Title: SLC25A24 Solute carrier family 25 member 24, Gallus gallus

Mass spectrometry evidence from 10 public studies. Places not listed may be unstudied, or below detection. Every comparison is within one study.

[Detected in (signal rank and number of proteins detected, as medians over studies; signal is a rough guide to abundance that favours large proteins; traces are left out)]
- chondrogenic micromass culture; rank 1100 of 5900 (1 study)
- bursa of Fabricius (Gallus gallus with Reticuloendotheliosis virus); rank 1300 of 5600 (1 study)
- brain; rank 1800 of 6300 (1 study)
- DT40 cells; rank 1700 of 5100 (2 studies, 880 to 2400)
- embryonic fibroblasts; rank 1600 of 2300 (1 study)
- liver; rank 3000 of 5300 (1 study)
- midbrain; rank 3300 of 5800 (1 study)

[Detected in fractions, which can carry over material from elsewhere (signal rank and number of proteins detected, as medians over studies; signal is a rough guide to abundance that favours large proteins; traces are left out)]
- pectoralis major muscle, sarcoplasmic reticulum; rank 300 of 1700 (1 study)

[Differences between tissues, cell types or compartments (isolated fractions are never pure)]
- migrasomes (trypsin) vs cell body [Gallus gallus embryo cells]: 1.9× higher (n=2)